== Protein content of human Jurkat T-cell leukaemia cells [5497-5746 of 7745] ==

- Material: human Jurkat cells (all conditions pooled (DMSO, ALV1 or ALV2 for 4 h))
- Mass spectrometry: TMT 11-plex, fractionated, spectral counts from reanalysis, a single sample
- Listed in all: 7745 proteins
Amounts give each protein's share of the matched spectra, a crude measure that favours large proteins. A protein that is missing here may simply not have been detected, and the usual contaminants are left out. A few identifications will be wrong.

- MLLT1  38 ppm
- KCTD18  38 ppm
- MED18  38 ppm
- TMEM230  38 ppm
- POLR3K  38 ppm
- APOOL  38 ppm
- SPATA13  38 ppm
- FAM117A  38 ppm
- RPF2  38 ppm
- AP1S1  38 ppm
- SAP30  38 ppm
- JPH1  38 ppm
- PSMG3  38 ppm
- ZCCHC17  38 ppm
- ING4  38 ppm
- CIAO2B  38 ppm
- CFAP20  38 ppm
- ASF1B  38 ppm
- GOSR2  38 ppm
- NKAPD1  38 ppm
- DBF4  38 ppm
- MRPS16  38 ppm
- CINP  38 ppm
- VPS26C  38 ppm
- SLC44A1  38 ppm
- ELMOD2  38 ppm
- RABL3  38 ppm
- HMGXB4  38 ppm
- ULBP2  38 ppm
- MRPL49  34 ppm
- RAB9A  34 ppm
- MAGEA9  34 ppm
- POMGNT1  34 ppm
- PREX1  34 ppm
- TTC7A  34 ppm
- SPATA2  34 ppm
- USP40  34 ppm
- DCLRE1C  34 ppm
- TCHP  34 ppm
- CISD3  34 ppm
- NEURL4  34 ppm
- ZFPL1  34 ppm
- B2M  34 ppm
- CLN5  34 ppm
- NFIX  34 ppm
- ABI2  34 ppm
- CYB5A  34 ppm
- TTLL4  34 ppm
- HSPA2  34 ppm
- DNAJC1  34 ppm
- PHAF1  34 ppm
- SH3PXD2A  34 ppm
- MAN2A2  34 ppm
- ADAM9  34 ppm
- TPGS1  34 ppm
- FNIP1  34 ppm
- CEP70  34 ppm
- ATP6V1F  34 ppm
- BAD  34 ppm
- BORCS7  34 ppm
- ASB1  34 ppm
- INO80B  34 ppm
- IL1RAP  34 ppm
- FBXL17  34 ppm
- SERGEF  34 ppm
- SFMBT1  34 ppm
- MFHAS1  34 ppm
- SNX13  34 ppm
- ANKRD40  34 ppm
- HYPK  34 ppm
- ARGLU1  34 ppm
- PRR11  34 ppm
- THY1  34 ppm
- MAZ  34 ppm
- ZKSCAN4  34 ppm
- PALS1  34 ppm
- CBFA2T3  34 ppm
- FAM32A  34 ppm
- RBM18  34 ppm
- FBXO4  34 ppm
- MAN2C1  34 ppm
- GOLGA1  34 ppm
- GTF2H3  34 ppm
- PABIR1  34 ppm
- ATG101  34 ppm
- MRRF  34 ppm
- FNTB  34 ppm
- ZNF384  34 ppm
- ZBTB2  34 ppm
- LGALSL  34 ppm
- VGLL4  34 ppm
- CDR2  34 ppm
- AP1S2  34 ppm
- NLRX1  34 ppm
- CCDC59  34 ppm
- PPP1R12B  34 ppm
- RSAD1  34 ppm
- PKP4  34 ppm
- CAPN5  34 ppm
- SNX14  34 ppm
- CTNNAL1  34 ppm
- CHPF2  34 ppm
- WDR83  34 ppm
- DUSP11  34 ppm
- DHCR24  34 ppm
- CCDC152  34 ppm
- DCAF15  34 ppm
- STRADA  34 ppm
- PDSS2  34 ppm
- ITPRIP  34 ppm
- SLF2  34 ppm
- PPP1R13L  34 ppm
- DNMT3B  34 ppm
- OSBPL5  34 ppm
- CDC7  34 ppm
- PTCD2  34 ppm
- BDP1  34 ppm
- GTPBP6  34 ppm
- TTC3  34 ppm
- TPRN  34 ppm
- GLT8D1  34 ppm
- BOLA1  34 ppm
- ARL2BP  34 ppm
- CERS2  34 ppm
- PPCDC  34 ppm
- BUD31  34 ppm
- DLG3  34 ppm
- AFF3  34 ppm
- ZMIZ1  34 ppm
- DYNC2H1  34 ppm
- HPS4  34 ppm
- LAMP1  34 ppm
- IL17RA  34 ppm
- MKRN3  34 ppm
- STX17  34 ppm
- FOXJ2  34 ppm
- LMNA  34 ppm
- KDM5D  34 ppm
- MUL1  34 ppm
- CDC6  34 ppm
- POLL  34 ppm
- RIPK3  34 ppm
- NEO1  34 ppm
- NDUFAF7  34 ppm
- CANT1  34 ppm
- LRRC45  34 ppm
- ACAD10  34 ppm
- KPTN  34 ppm
- SLC30A1  34 ppm
- DPY30  34 ppm
- LLPH  34 ppm
- POLR2K  34 ppm
- MTFMT  34 ppm
- MCUR1  34 ppm
- GFER  34 ppm
- ITGB3  34 ppm
- OSBPL2  34 ppm
- RALGPS2  34 ppm
- ATF6B  34 ppm
- EEPD1  34 ppm
- TUBB4A  34 ppm
- PEX7  34 ppm
- IMPA2  34 ppm
- NUDT4  34 ppm
- TMEM192  34 ppm
- BORCS8  34 ppm
- RWDD1  34 ppm
- MT-CO2  34 ppm
- TRAT1  34 ppm
- ISOC2  34 ppm
- PAIP2  34 ppm
- CSNK1D  34 ppm
- TAX1BP3  34 ppm
- SSX2IP  34 ppm
- TTLL5  34 ppm
- MKS1  34 ppm
- TRPV2  34 ppm
- APEX2  34 ppm
- SLC25A10  34 ppm
- MIEF1  34 ppm
- FANCE  34 ppm
- TRMT61B  34 ppm
- APBA2  34 ppm
- CDCA3  34 ppm
- FYTTD1  34 ppm
- RSPRY1  34 ppm
- TADA1  34 ppm
- GTSF1  34 ppm
- DCAKD  34 ppm
- SPPL2B  34 ppm
- C1orf52  34 ppm
- FAM234B  34 ppm
- BCL7C  34 ppm
- RHOU  34 ppm
- SIVA1  34 ppm
- RAB5B  34 ppm
- CDK2AP1  34 ppm
- TIMM23  34 ppm
- PTRHD1  34 ppm
- ARK2N  34 ppm
- NCS1  34 ppm
- ZFAND1  34 ppm
- MTRF1  34 ppm
- FBXO46  34 ppm
- LCORL  34 ppm
- NANP  34 ppm
- REEP4  34 ppm
- SHFL  34 ppm
- SUPT4H1  34 ppm
- GPN2  34 ppm
- BLOC1S4  34 ppm
- ILRUN  34 ppm
- NDN  34 ppm
- C9orf72  34 ppm
- MTFR1L  34 ppm
- BDH1  34 ppm
- TIFA  34 ppm
- RAD51AP1  34 ppm
- TADA2B  34 ppm
- MRGBP  34 ppm
- PANX1  34 ppm
- LCLAT1  34 ppm
- MIIP  34 ppm
- CD1A  34 ppm
- CBR4  34 ppm
- IFT56  34 ppm
- ZC4H2  34 ppm
- ISL2  34 ppm
- ARSK  34 ppm
- UBE2J1  34 ppm
- PRAME  34 ppm
- MRPL43  34 ppm
- FAM204A  34 ppm
- CLIP2  34 ppm
- TIMM8B  34 ppm
- EEF1AKMT1  34 ppm
- BRPF3  34 ppm
- KLHDC2  34 ppm
- MUTYH  34 ppm
- STK33  34 ppm
- HSCB  34 ppm
- APOBEC3D  34 ppm
- ASL  34 ppm
- RETSAT  34 ppm
- BIRC5  34 ppm
- FTL  34 ppm
- DUSP3  34 ppm
- KIAA2013  34 ppm
- PIP4P2  34 ppm
- BRK1  34 ppm